## SUSD6 (Sushi domain-containing protein 6), Homo sapiens

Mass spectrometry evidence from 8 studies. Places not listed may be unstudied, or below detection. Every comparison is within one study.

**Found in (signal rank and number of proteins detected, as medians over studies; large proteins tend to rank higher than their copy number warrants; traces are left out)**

- monocyte-derived macrophages; no. 3700 of 5800 (1 study)
- CD4+ T cells; no. 4400 of 7700 (1 study)

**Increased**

- Torin2 (24 h) vs DMSO — human HMC3 microglial cells — 1.8-fold (n=3)
- elesclomol with CuCl2 vs vehicle (DMSO) — human HT-1080 fibrosarcoma cells — 2.1-fold (n=3)
- EZH2 inhibitor vs DMSO — human OCI-Ly18 diffuse large B cell lymphoma cells — 1.9-fold (n=4)
- laminar shear stress vs static — human umbilical vein endothelial cells (HUVEC) cultured under flow or static conditions — 2.3-fold (n=4)

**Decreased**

- replicative senescence vs proliferative cells — human IMR90 lung fibroblasts — 1.9-fold (n=4)
- replicative senescence vs proliferative — human IMR90 lung fibroblasts — 1.7-fold (n=4)
- replicative senescence vs proliferative, both treated with 8 uM Bortezomib for 4 h — human IMR90 lung fibroblasts — 1.5-fold (n=4)

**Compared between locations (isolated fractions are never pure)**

- MoVes vs small EVs — extracellular vesicles from human MDA-MB-231 breast cancer cells — 2.8-fold lower (n=3)